# CLMP (CXADR-like membrane protein), Homo sapiens

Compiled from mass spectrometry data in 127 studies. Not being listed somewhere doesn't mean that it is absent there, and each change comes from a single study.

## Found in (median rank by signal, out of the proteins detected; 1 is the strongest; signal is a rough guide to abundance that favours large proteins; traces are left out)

• urine	no. 450 of 1500 (9 studies, middle half 400 to 540)
• cultured adipocytes	no. 930 of 6000 (1 study)
• amniotic fluid	no. 640 of 1700 (2 studies, 560 to 720)
• Ewing sarcoma cells	no. 1900 of 7300 (1 study)
• subcutaneous adipose tissue	no. 1400 of 3900 (3 studies, 1200 to 2500)
• H4 cells	no. 1700 of 5100 (1 study)
• IMR-90 cells	no. 2200 of 7500 (1 study)
• mesenchymal stem cells	no. 2100 of 6300 (3 studies, 1800 to 5100)
• BT-549 cells	no. 2400 of 7200 (2 studies, 1500 to 3300)
• thoracic aorta	no. 2300 of 6800 (1 study)
• hTERT-BJ-5ta fibroblasts	no. 1500 of 2300 (1 study)
• 3D bone model	no. 1800 of 3300 (1 study)
• pericytes (Homo sapiens with Human immunodeficiency virus 1 with Severe acute respiratory syndrome coronavirus 2)	no. 2600 of 6500 (1 study)
• mesangial cells	no. 2700 of 6800 (1 study)
• valve interstitial cells	no. 2900 of 7600 (1 study)
• dermal fibroblasts	no. 2500 of 5700 (8 studies, middle half 2100 to 2700)
• foreskin fibroblasts	no. 2400 of 5100 (2 studies, 1600 to 3200)
• fibroblasts	no. 2800 of 7000 (4 studies, 1700 to 4700)
• pericytes (Homo sapiens with Severe acute respiratory syndrome coronavirus 2)	no. 2700 of 6500 (1 study)
• skin fibroblasts	no. 2400 of 5100 (4 studies, 1900 to 2900)
• MRC-5 cells	no. 2700 of 5900 (1 study)
• U-87 MG cells	no. 3000 of 7400 (3 studies, 1900 to 5100)
• Tig120 fibroblasts	no. 2100 of 3500 (1 study)
• MRC-5 cells (Homo sapiens with Simian adenovirus Y25 with Severe acute respiratory syndrome coronavirus 2)	no. 2800 of 5900 (1 study)
• induced hepatocytes	no. 2800 of 5900 (1 study)
• gingival fibroblasts (Homo sapiens with Human alphaherpesvirus 1)	no. 2600 of 5200 (1 study)
• pericytes	no. 3000 of 6500 (1 study)
• bone marrow mesenchymal stromal cells	no. 2600 of 4800 (2 studies, 1600 to 3600)
• HFF-1 cells (Homo sapiens with Monkeypox virus)	no. 2100 of 3000 (1 study)
• aortic smooth muscle cells	no. 2800 of 5300 (1 study)
• breast	no. 3400 of 7300 (1 study)
• proximal tubular epithelial cells	no. 3200 of 6400 (1 study)
• synovial fibroblasts	no. 3100 of 6000 (1 study)
• cardiac fibroblasts	no. 2500 of 3900 (1 study)
• soleus muscle	no. 3000 of 5800 (1 study)
• HFFF-TERT fibroblasts (Homo sapiens with Vaccinia virus)	no. 3400 of 6900 (2 studies, 3300 to 3500)
• HFFF-TERT fibroblasts (Homo sapiens with human cytomegalovirus)	no. 3100 of 5800 (1 study)
• HFFF-TERT fibroblasts	no. 3400 of 6900 (2 studies, 3200 to 3700)
• TIG-3 cells	no. 3400 of 6700 (1 study)
• RPE-1 cells	no. 2800 of 4600 (1 study)
• SK-N-BE(2) cells	no. 3200 of 5600 (1 study)
• BT40 cells	no. 2900 of 4600 (1 study)
• 1321N1 cells	no. 4500 of 11000 (1 study)
• SNU-387 cells	no. 3500 of 6300 (2 studies, 3100 to 3900)
• GAMG cells	no. 3700 of 6600 (1 study)
• cortical organoids	no. 3600 of 6100 (1 study)
• BJ-5ta cells	no. 3700 of 6400 (1 study)
• HFF-1 cells	no. 4000 of 7200 (2 studies, 3200 to 4700)
• HFF-1 cells (Homo sapiens with Human betaherpesvirus 5)	no. 3300 of 5100 (1 study)
• A-498 cells	no. 4100 of 7400 (1 study)
• SK-N-BE(2) cells (Homo sapiens with Human alphaherpesvirus 3)	no. 3600 of 5600 (1 study)
• osteoblasts	no. 4100 of 7100 (1 study)
• head and neck squamous cell carcinoma tumor	no. 4700 of 9200 (1 study)
• fibroblasts (Homo sapiens with Human betaherpesvirus 5)	no. 4100 of 6900 (1 study)
• hTERT RPE-1 cells	no. 4500 of 7800 (2 studies)
• Huh7 cells	no. 4100 of 6200 (1 study)
• embryoid bodies	no. 5000 of 8900 (1 study)
• SaOS-2 cells	no. 4500 of 7000 (1 study)
• hippocampal graft (Homo sapiens with Mus musculus)	no. 4700 of 7600 (1 study)
• MCF10A cells	no. 4600 of 7300 (4 studies, 3500 to 6500)
• hepatic stellate cells	no. 4400 of 6400 (1 study)
• LM2 cells	no. 4700 of 7400 (1 study)
• ARPE-19 cells	no. 5000 of 8300 (1 study)
• fibroblasts (Homo sapiens with Murine respirovirus)	no. 4700 of 7300 (1 study)
• AsPC-1 cells	no. 4600 of 6700 (1 study)
• 1BR3-hTERT cells	no. 5000 of 7400 (1 study)
• synovial membrane	no. 4900 of 7000 (1 study)
• embryonic stem cells	no. 5500 of 8900 (1 study)
• SH-SY5Y cells	no. 6100 of 9400 (3 studies, 5800 to 6100)
• HT-1080 cells	no. 6100 of 8900 (1 study)
• PC-3 cells	no. 6300 of 9000 (1 study)
• HEK293 cells	no. 7500 of 11000 (1 study)

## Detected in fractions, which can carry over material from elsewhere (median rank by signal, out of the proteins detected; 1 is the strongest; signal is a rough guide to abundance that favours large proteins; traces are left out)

• pancreatic stellate cells, cell surface	no. 180 of 1800 (1 study)
• HFFF-TERT fibroblasts, cell surface	no. 190 of 1900 (2 studies, 140 to 240)
• Ewing sarcoma xenograft tumors, plasma membrane (Homo sapiens with Mus musculus)	no. 370 of 1800 (1 study)
• PANC-1 cells, cell surface	no. 420 of 1400 (1 study)
• SH-SY5Y cells, cell surface	no. 580 of 2300 (1 study)
• trophectoderm stem cells, extracellular vesicles	no. 660 of 2300 (1 study)
• engineered vascular tissue, ECM-enriched extract (guanidine)	no. 2300 of 7800 (1 study)
• engineered vascular tissue, soluble extract	no. 2400 of 8100 (1 study)

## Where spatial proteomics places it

• cytoplasm (UniProt gives cell junction and tight junction)	MRC-5 cells, fibroblasts
• plasma membrane	HFFF2 cells, U251 cells

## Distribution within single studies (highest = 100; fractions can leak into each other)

• bone cancer cell lines 100, pleura cancer cell lines 80, thyroid cancer cells 39, central nervous system cancer cell lines 35, down to haematopoietic and lymphoid cancer cell lines 6
• BT-549 cells 100, HCC1937 cells 19, HCC1569 cells 13, HCC1187 cells 11, down to SK-BR-3 cells 8
• BT-549 cells 100, HCC1937 cells 17, MDA-MB-231 cells 14, SUM185PE cells 12, down to MDA-MB-468 cells 10
• foreskin fibroblasts 100, embryoid bodies 27, induced pluripotent stem cells 20
• foreskin fibroblasts 100, embryoid bodies 57, embryonic stem cells 39
• foreskin fibroblasts 100
• adipocytes 100, white adipose tissue 84, stromal vascular fraction 35
• SNU-387 cells 100, HuH-6 cells 12, SNU-182 cells 3, PH5CH hepatocytes 2
• SNU-387 cells 100, Huh-6 cells 12, PH5CH-LTm cells 5, SNU-182 cells 3, down to PH5CH cells 2
• GIN28 cells membranes 100, GIN8 cells membranes 60, GIN31 cells membranes 43, astrocytes membranes 27
• fractions of MDA-MB-231 cells: large extracellular vesicles 100, motile vesicles 68, small extracellular vesicles 61, blebbisomes 31

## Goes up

• 6 Gy irradiation (48 h) vs untreated, in PBRM1 knockout cells, in human 1BR3-hTERT immortalized fibroblasts: 1.4-fold (n=2)
• CR-1-31-B (10 nM, 36 h) vs DMSO, in human A375 melanoma cells: 1.6-fold (n=4)
• BT-549 triple-negative breast cancer cells vs non-tumorigenic MCF-10A cells, in human BT-549 breast cancer cells vs human MCF-10A breast epithelial cells: 4.2-fold (n=9)
• embryoid body differentiation vs undifferentiated stem cells, in embryoid bodies differentiated from human HS980 embryonic stem cells vs human HS980 embryonic stem cells: 1.4-fold (n=3)
• RSL3 vs vehicle (DMSO), in human HT-1080 fibrosarcoma cells: 1.4-fold (n=3)
• serum starvation (0.01% FBS, 1 day) vs complete medium, in proliferative early-passage human IMR90 lung fibroblasts: 1.9-fold (n=3)
• induced hepatocytes vs iPSCs, both control, in induced hepatocytes differentiated from human iPSCs in culture vs human induced pluripotent stem cells: quantified only in iHep control (n=5)
• day 14 of neuronal induction vs undifferentiated iPSCs, in human iPSC-derived cells carrying doxycycline-inducible NGN2, cultured feeder-free: 1.9-fold (n=3)
• day 7 of neuronal differentiation vs undifferentiated iPSCs, in human KOLF2.1J iPSCs differentiated into neurons in culture: 2.9-fold (n=5)
• IGF1 supplementation vs none, day 5 of differentiation, in primary human myotubes differentiated in culture from skeletal muscle myoblasts in serum-free medium: 2.3-fold (n=4)
• IGF1 supplementation vs none, day 7 of differentiation, in primary human myotubes differentiated in culture from skeletal muscle myoblasts in serum-free medium: 2.1-fold (n=4)
• IGF1 supplementation vs none, day 8 of differentiation, in primary human myotubes differentiated in culture from skeletal muscle myoblasts in serum-free medium: 2.2-fold (n=4)
• IGF1 supplementation vs none, day 9 of differentiation, in primary human myotubes differentiated in culture from skeletal muscle myoblasts in serum-free medium: 2.4-fold (n=4); this study has 2 more such comparisons
• β-boswellic acid (50 µM, 48 h) vs untreated, in human PC-3 prostate cancer cells: 1.5-fold (n=3)
• 3D culture vs 2D culture, in human SK-HEP-1 hepatocellular carcinoma cells: 1.6-fold (n=4)
• CKD stage 5 vs CKD stage 1, in urine of adult people: 2.5-fold (n=9)

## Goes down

• triple-negative breast tumor vs matched adjacent non-tumor tissue, in surgically resected breast tissue from patients with triple-negative breast cancer: 3.8-fold (n=9)
• doxycycline-induced EWSR1-ERG knockdown vs untreated, in human EW-3 Ewing sarcoma cells with doxycycline-inducible EWSR1-ERG shRNA: 1.6-fold (n=3)
• iPSC 201B7 vs parental dermal fibroblasts, in human induced pluripotent stem cells 201B7 vs human dermal fibroblasts HDF1388 in culture: 15-fold (n=3)
• differentiation day 1 (24 h) vs proliferating myoblasts (day -1), in immortalized human KM155C25 skeletal muscle satellite cells: 1.3-fold (n=3)
• MALAT1 knockdown vs negative control, in human LM3 hepatocellular carcinoma cells: quantified only in control (n=3)

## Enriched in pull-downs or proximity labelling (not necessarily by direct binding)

• anti-PD-L1 proximity biotinylation pull-down vs IgG1 isotype control, in streptavidin pull-downs of surface proximity-biotinylated proteins from human BLM melanoma cells: 3.6-fold (n=3)
• TLR7 probe vs IgG control, in streptavidin pull-downs of cell-surface proximity-labelled human MEL562 melanoma cells: quantified only in TLR7 probe (n=3)
• biotin-labelled surface pull-down vs no-biotin control, in surface-biotinylated proteins from human U-87 MG glioblastoma cells: quantified only in U87 biotin (n=3)
• surface-biotinylated capture vs control capture, normoxia, in streptavidin pull-downs from human U87MG glioma cells: quantified only in Surface normoxia (n=3)
• surface-biotinylated capture vs control capture, hypoxia, in streptavidin pull-downs from human U87MG glioma cells: quantified only in Surface hypoxia (n=3)
• endocytosed biotinylated capture vs control capture, normoxia, in streptavidin pull-downs from human U87MG glioma cells: quantified only in Endocytosed normoxia (n=3)
• endocytosed biotinylated capture vs control capture, hypoxia, in streptavidin pull-downs from human U87MG glioma cells: quantified only in Endocytosed hypoxia (n=3)

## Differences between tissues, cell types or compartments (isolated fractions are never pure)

• embryonal carcinoma cells vs foreskin fibroblasts, in Homo sapiens: quantified only in Fibroblasts (n=3)
• primary adipocytes vs stromal vascular fraction, in Homo sapiens: 2.6-fold higher (n=7)
• embryonic stem cells vs foreskin fibroblasts, in Homo sapiens: quantified only in Fibroblasts (n=3)
• fibroblasts vs iPSCs, in Homo sapiens: 5-fold higher (n=3)
• foreskin fibroblasts vs H9 embryonic stem cells, in Homo sapiens: 3.2-fold higher (n=3)
• foreskin fibroblasts vs HS980 embryonic stem cells, in Homo sapiens: 2.4-fold higher (n=3)
• fibroblast-like synoviocytes vs mesenchymal stromal cells, in Homo sapiens: 1.6-fold higher (n=5)
• visceral vs subcutaneous adipose tissue, in Homo sapiens: 1.7-fold lower (n=32)
• whole adipose tissue vs stromal vascular fraction, in Homo sapiens: 2-fold higher (n=7)

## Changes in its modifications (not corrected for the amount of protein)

• S314 phosphorylation (Q9H6B4): 10% serum (10 min) vs untreated, in human cardiac myocytes (HCM) in culture: 14-fold lower (n=4)
• S367 phosphorylation (Q9H6B4): 10% serum (10 min) vs untreated, in human cardiac myocytes (HCM) in culture: 40-fold higher (n=4)
• T317 and/or S319 phosphorylation (Q9H6B4): 2 µM rosiglitazone vs solvent control, in differentiated human SGBS adipocytes at day 12: 2.8-fold higher (n=4)
• T359 phosphorylation (Q9H6B4): 10% serum (10 min) vs untreated, in human cardiac myocytes (HCM) in culture: 2.1-fold lower (n=4)
• T359 phosphorylation (Q9H6B4): 2 µM rosiglitazone vs solvent control, in differentiated human SGBS adipocytes at day 12: quantified only in solvent (n=4)
• T359 phosphorylation (Q9H6B4): differentiated adipocytes (solvent) vs preadipocytes, in differentiated human SGBS adipocytes at day 12 vs human SGBS preadipocytes: quantified only in solvent (n=4)